**KDM5C Lysine-specific demethylase 5C in Homo sapiens (entries 1 to 183 of 367)**

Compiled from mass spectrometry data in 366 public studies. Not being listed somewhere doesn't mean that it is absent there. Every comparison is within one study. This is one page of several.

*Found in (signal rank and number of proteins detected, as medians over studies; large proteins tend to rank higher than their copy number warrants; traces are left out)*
* LM2 cells  rank 970 of 7400 (1 study)
* GSC456 glioblastoma stem cells  rank 1100 of 7000 (1 study)
* KBM-7 cells  rank 1300 of 7500 (1 study)
* RC-K8 cells  rank 1400 of 7800 (1 study)
* D283 Med cells  rank 1600 of 9600 (1 study)
* NCI-H929 cells  rank 1500 of 8500 (1 study)
* lentoid bodies  rank 1500 of 8700 (1 study)
* cancer cell lines  rank 1500 of 7300 (1 study)
* lung endothelial cells  rank 1600 of 8500 (1 study)
* brain endothelial cells  rank 1600 of 8500 (1 study)
* aortic endothelial cells  rank 1700 of 8600 (1 study)
* OCI-Ly1 cells  rank 1600 of 7900 (1 study)
* liver endothelial cells  rank 1800 of 8400 (1 study)
* JJN-3 cells  rank 1800 of 8400 (1 study)
* kidney endothelial cells  rank 2000 of 8500 (1 study)
* iPSC-derived neural cells  rank 1900 of 8300 (1 study)
* K029A cells  rank 1700 of 6600 (1 study)
* NCI-H2030 cells  rank 1700 of 6200 (1 study)
* THP-1 macrophages (Homo sapiens with Vaccinia virus)  rank 1800 of 7200 (1 study)
* blood outgrowth endothelial cells  rank 2000 of 8300 (1 study)
* iPSC-derived retinal pigment epithelium  rank 2000 of 7600 (1 study)
* SK-BR-3 cells  rank 1700 of 5700 (2 studies, 1100 to 2300)
* cardiac endothelial cells  rank 2100 of 8400 (1 study)
* A673 cells  rank 1900 of 6300 (1 study)
* KM12C cells  rank 2000 of 6800 (1 study)
* NALM-6 cells  rank 2200 of 8100 (1 study)
* iPSC-derived neuronal cells  rank 2300 of 7600 (1 study)
* cultured breast cell line  rank 2300 of 6900 (1 study)
* articular chondrocytes  rank 2300 of 7200 (1 study)
* CD8+ CAR-T cells  rank 2200 of 6400 (1 study)
* KYSE-270 cells  rank 2500 of 8300 (1 study)
* LS1034 cells  rank 2500 of 7900 (1 study)
* MM.1S cells  rank 2300 of 7000 (3 studies, 1200 to 3000)
* embryoid bodies  rank 2400 of 7200 (1 study)
* KM12SM cells  rank 2400 of 6700 (1 study)
* HCCLM3 cells  rank 2300 of 5800 (1 study)
* Huh7 cells (Homo sapiens with SARS coronavirus)  rank 2400 of 6500 (1 study)
* SaOS-2 cells  rank 2500 of 7000 (1 study)
* BT-549 cells  rank 2500 of 7000 (3 studies, 2200 to 3400)
* OECM-1 cells  rank 2500 of 6700 (1 study)
* Huh7 cells (Homo sapiens with MERS coronavirus)  rank 2600 of 6900 (1 study)
* embryonic stem cells  rank 2800 of 8000 (4 studies, 2500 to 3300)
* SEM cells  rank 2800 of 8100 (1 study)
* cardiac organoids  rank 2600 of 6600 (1 study)
* T-ALL cells  rank 2700 of 7500 (1 study)
* 22Rv1 cells  rank 2500 of 6100 (2 studies, 410 to 4600)
* SK-MEL-2 cells  rank 2600 of 6600 (1 study)
* colon organoids  rank 2800 of 7500 (1 study)
* blastocyst  rank 2500 of 5800 (1 study)
* LS180 cells  rank 3400 of 11000 (1 study)
* MEL202 R625G-DEG cells  rank 3000 of 7900 (1 study)
* T cells  rank 2400 of 5100 (1 study)
* HEK293 cells  rank 2800 of 7100 (26 studies, middle half 2100 to 4000)
* retinal pigment epithelium  rank 2800 of 7100 (1 study)
* MCF7 and T47D cells  rank 2900 of 7400 (1 study)
* SW620 cells  rank 2800 of 6800 (3 studies, 1700 to 3800)
* GAMG cells  rank 2800 of 7000 (2 studies)
* NT2-D1 cells  rank 2300 of 4800 (1 study)
* U-937 cells  rank 2600 of 6100 (4 studies, 1900 to 3600)
* ovarian clear cell carcinoma cells  rank 2700 of 6100 (1 study)
* 1321N1 cells  rank 3500 of 11000 (1 study)
* BT-474 cells  rank 2600 of 5600 (3 studies, 2500 to 5700)
* SET-2 cells  rank 2600 of 5900 (1 study)
* patient-derived glioblastoma cells  rank 2200 of 4100 (1 study)
* A2780 cells  rank 3000 of 7600 (2 studies, 2800 to 3300)
* HL-60 cells  rank 2600 of 5700 (3 studies, 2600 to 3700)
* TIG-3 cells  rank 2900 of 6700 (1 study)
* ovarian tumor  rank 3200 of 8100 (2 studies, 2000 to 4300)
* MDA-MB-231-LM2 cells  rank 2700 of 5600 (1 study)
* K562 cells  rank 2900 of 6600 (16 studies, middle half 2300 to 3600)
* SCC13 cells  rank 2400 of 4400 (1 study)
* HEK293A cells  rank 2400 of 4400 (1 study)
* Mast97 cells  rank 3400 of 8700 (1 study)
* SUM159PT cells  rank 2800 of 6000 (4 studies, 1900 to 3600)
* T47D cells  rank 2800 of 5700 (4 studies, 2500 to 2900)
* QBI-293 cells  rank 3100 of 7000 (1 study)
* SK-MEL-28 cells  rank 3900 of 11000 (1 study)
* THP-1 cells  rank 2700 of 5300 (6 studies, 510 to 4100)
* MDA-MB-231 cells  rank 3100 of 6600 (11 studies, middle half 2700 to 4400)
* Jurkat cells  rank 3100 of 6800 (3 studies, 1300 to 4100)
* VL-17A cells  rank 3000 of 6100 (1 study)
* U1 cells (Homo sapiens with Human immunodeficiency virus 1)  rank 3100 of 6400 (1 study)
* RKO cells  rank 3300 of 7000 (5 studies, 2200 to 4500)
* LM3 cells  rank 2900 of 5300 (1 study)
* SW480 cells  rank 3400 of 7400 (4 studies, 1500 to 4300)
* NB4 cells  rank 3000 of 6000 (1 study)
* renal proximal tubular epithelial cells  rank 3400 of 7500 (1 study)
* MCF7 cells  rank 3200 of 6500 (14 studies, middle half 2400 to 3800)
* HAP1 cells  rank 3400 of 7100 (8 studies, middle half 2600 to 3700)
* HEK293T cells  rank 3300 of 6700 (20 studies, middle half 2200 to 4400)
* A549 cells (Homo sapiens with Influenza A virus)  rank 3700 of 8800 (2 studies, 3300 to 4200)
* SNU-423 cells  rank 3300 of 6600 (1 study)
* naive pluripotent stem cells  rank 2700 of 4300 (1 study)
* KCNR cells  rank 3900 of 8700 (1 study)
* Ewing sarcoma xenograft tumors (Homo sapiens with Mus musculus)  rank 3100 of 5600 (1 study)
* renal proximal tubular epithelial cells (Homo sapiens with BK polyomavirus)  rank 3600 of 7500 (1 study)
* MAST109 cells  rank 3900 of 8700 (1 study)
* cervical squamous cell carcinoma cells  rank 3300 of 6300 (1 study)
* hTERT RPE-1 cells  rank 3700 of 7800 (2 studies, 3400 to 4000)
* granulosa cells  rank 3200 of 5700 (1 study)
* neurons  rank 3200 of 5800 (1 study)
* BT-20 cells  rank 3800 of 8100 (1 study)
* iPSC-derived midbrain progenitor cells  rank 3400 of 6700 (1 study)
* A549 cells  rank 3700 of 7500 (13 studies, middle half 2700 to 4300)
* KM12L4a cells  rank 3200 of 5600 (1 study)
* Hs 578T cells  rank 3200 of 5600 (2 studies, 2400 to 4000)
* SU.86.86 cells  rank 3800 of 7900 (1 study)
* placenta barrier model  rank 3600 of 7000 (1 study)
* melanoma cells  rank 3700 of 7400 (1 study)
* telencephalic organoids  rank 3300 of 5900 (1 study)
* Kasumi-1 cells  rank 2900 of 4500 (3 studies, 2900 to 3500)
* OPM-2 cells  rank 3900 of 8100 (1 study)
* urothelial cells (Homo sapiens with BK polyomavirus)  rank 3700 of 7500 (1 study)
* double-positive cells  rank 3300 of 5800 (1 study)
* prostate cancer organoids  rank 3700 of 7100 (1 study)
* iPSC-derived neurons  rank 3900 of 8100 (3 studies, 2300 to 5100)
* colorectal tumor  rank 3900 of 8000 (2 studies, 3800 to 4000)
* cultured cancer cells  rank 4000 of 8300 (1 study)
* iPSC-derived cardiomyocytes  rank 4000 of 8600 (2 studies, 3900 to 4200)
* HMC3 cells  rank 3900 of 8100 (2 studies, 2500 to 5400)
* RS4;11 cells  rank 3300 of 5800 (1 study)
* kidney tubular epithelial cells  rank 4200 of 9200 (1 study)
* OCI-AML3 cells  rank 2900 of 4500 (2 studies, 1900 to 4000)
* mammary epithelial and breast cancer cell lines  rank 2900 of 4300 (1 study)
* SH-SY5Y cells  rank 4200 of 9000 (6 studies, 2800 to 5600)
* HaCaT cells (Homo sapiens with Human alphaherpesvirus 1)  rank 3600 of 6600 (1 study)
* A375 cells  rank 3700 of 6800 (7 studies, 1200 to 4500)
* neural progenitor cells  rank 3600 of 6500 (2 studies, 3100 to 4200)
* glioma stem cells  rank 3800 of 7000 (1 study)
* A549 cells (Homo sapiens with Simian adenovirus Y25 with Severe acute respiratory syndrome coronavirus 2)  rank 3600 of 6400 (1 study)
* mesenchymal stem cells  rank 3800 of 6900 (2 studies, 2600 to 5000)
* UT-7 cells  rank 3500 of 5900 (1 study)
* OVCAR-3 cells  rank 4300 of 8700 (2 studies, 3500 to 5100)
* ML-2 cells  rank 3500 of 5800 (1 study)
* urothelial cells  rank 4000 of 7500 (1 study)
* MDA-MB-468 cells  rank 3800 of 6700 (3 studies, 2600 to 4200)
* endothelial colony forming cells  rank 4300 of 8300 (1 study)
* Huh7 cells  rank 4200 of 7900 (6 studies, 2100 to 5300)
* giant cell tumor of bone cells  rank 4000 of 7000 (1 study)
* U2OS cells  rank 4100 of 7500 (8 studies, middle half 3800 to 4500)
* EBC-1 cells  rank 4000 of 7100 (1 study)
* MIA PaCa-2 cells  rank 3900 of 6800 (3 studies, 2900 to 4400)
* induced pluripotent stem cells  rank 4200 of 7800 (12 studies, middle half 4000 to 4800)
* GP2d cells  rank 3900 of 6700 (1 study)
* HEK293 Flp-In cells  rank 4400 of 8400 (1 study)
* T24 cells  rank 4200 of 7700 (2 studies, 3100 to 5300)
* NB1 cells  rank 4400 of 8300 (2 studies, 3100 to 5700)
* colorectal cancer organoids  rank 3800 of 6300 (2 studies, 3800 to 3900)
* OV81.2 cells  rank 4100 of 7200 (1 study)
* iPS cells  rank 4100 of 7100 (2 studies, 2200 to 6000)
* SKM-1 cells  rank 3700 of 6000 (1 study)
* SK-OV-3 cells  rank 3400 of 4800 (1 study)
* LP-1 cells  rank 4400 of 8100 (1 study)
* Hep3B2.1-7 cells  rank 3900 of 6600 (1 study)
* KM12 cells  rank 4000 of 6700 (1 study)
* MV4-11 cells  rank 4000 of 6700 (3 studies, 3500 to 4700)
* A549-ACE2 cells (Homo sapiens with Severe acute respiratory syndrome coronavirus 2)  rank 3700 of 5700 (1 study)
* PC-3 cells  rank 4200 of 7500 (5 studies, 1100 to 6200)
* intestinal epithelial cell monolayers  rank 3600 of 5500 (1 study)
* AML cells  rank 3900 of 6300 (2 studies, 3700 to 4000)
* OCI-AML2 cells  rank 3800 of 6100 (1 study)
* trophectoderm-like cells  rank 4500 of 8600 (1 study)
* A549-ACE2 cells (Homo sapiens with Severe acute respiratory syndrome-related coronavirus)  rank 3700 of 5700 (1 study)
* LPS141 cells  rank 4000 of 6600 (1 study)
* HEL92.1.7 cells  rank 3700 of 5800 (1 study)
* 293T cells  rank 4300 of 7600 (1 study)
* 293T cells (Homo sapiens with Severe acute respiratory syndrome coronavirus 2)  rank 4300 of 7600 (1 study)
* PSN1 cells  rank 4600 of 8900 (1 study)
* VCaP cells  rank 4100 of 7100 (1 study)
* MelJuSo cells  rank 4000 of 6700 (1 study)
* PANC-1 cells  rank 4400 of 7800 (3 studies, 2500 to 5500)
* cortical organoids  rank 3800 of 6100 (1 study)
* ME-1 cells  rank 3800 of 5800 (1 study)
* AsPC-1 cells  rank 4000 of 6700 (1 study)
* Flp-In T-REx 293 cells  rank 4500 of 8300 (1 study)
* Mono-Mac-6 cells  rank 3800 of 6000 (1 study)
* intestinal organoid monolayers (Homo sapiens with microbial community)  rank 4000 of 6300 (1 study)
* HCT116 cells  rank 4100 of 6700 (5 studies, 3000 to 4600)
* bone marrow mesenchymal stem cells  rank 4200 of 7100 (1 study)
* Huh7 cells (Homo sapiens with Severe acute respiratory syndrome coronavirus 2)  rank 4400 of 7600 (1 study)
* A549-hACE2 cells  rank 4100 of 6700 (1 study)
* osteosarcoma cells  rank 4200 of 7100 (1 study)
* A549-ACE2 cells  rank 3800 of 5700 (1 study)